**Serine carboxypeptidase-like 46 (SCPL46), Arabidopsis thaliana**

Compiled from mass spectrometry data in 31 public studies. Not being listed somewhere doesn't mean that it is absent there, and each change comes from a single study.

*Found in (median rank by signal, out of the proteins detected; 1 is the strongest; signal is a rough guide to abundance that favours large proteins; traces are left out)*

- leaf | #1500 of 3200 (6 studies, 120 to 1800)
- whole plant | #2000 of 5500 (4 studies, 1400 to 4200)
- rosette | #2200 of 4600 (2 studies, 1600 to 2700)
- seedling | #2400 of 5000 (8 studies, middle half 1600 to 2900)
- root | #3300 of 7600 (3 studies, 2900 to 3600)
- seed | #4400 of 7800 (1 study)

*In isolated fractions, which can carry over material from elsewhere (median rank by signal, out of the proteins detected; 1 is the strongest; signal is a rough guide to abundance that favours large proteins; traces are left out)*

- leaf nuclei, nuclear extract | #180 of 1600 (1 study)
- leaf, cell wall | #230 of 2300 (1 study)
- rosette, apoplast | #170 of 780 (1 study)
- leaf apoplast, apoplastic fluid | #230 of 1400 (2 studies, 100 to 360)
- leaf apoplast, apoplastic fluid (Arabidopsis thaliana with Albugo candida) | #450 of 2000 (1 study)
- leaf apoplast, apoplastic fluid (Arabidopsis thaliana with Albugo laibachii) | #460 of 2000 (1 study)

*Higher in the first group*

- iron deficiency vs control, in rosette leaves of hydroponically grown Arabidopsis thaliana Col-0 plants: 1.6× (n=4)
- 72 h white light vs 0 h (etiolated), in whole seedlings of Arabidopsis thaliana Col-0 grown 3 days in the dark: 3.2× (n=3)
- 96 h white light vs 0 h (etiolated), in whole seedlings of Arabidopsis thaliana Col-0 grown 3 days in the dark: 5.1× (n=3)

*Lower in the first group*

- nitrogen starvation vs control with nitrogen, in atg7 knockout, in Arabidopsis thaliana plants: 2.9× (n=4)

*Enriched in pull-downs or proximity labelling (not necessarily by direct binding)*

- AtGRP7 RNA bait pull-down vs empty beads, in AtGRP7 RNA-bait pull-downs from nuclear protein extract of Arabidopsis thaliana seedlings vs empty-bead pull-downs from nuclear protein extract of Arabidopsis thaliana seedlings: 5.5× (n=4)
- pri-miR159a stem-loop RNA pull-down vs empty beads, in streptavidin bead pull-downs of nucleoplasmic extracts from aerial parts of 14-day-old Arabidopsis thaliana Col-0 plants: 4.5× (n=4)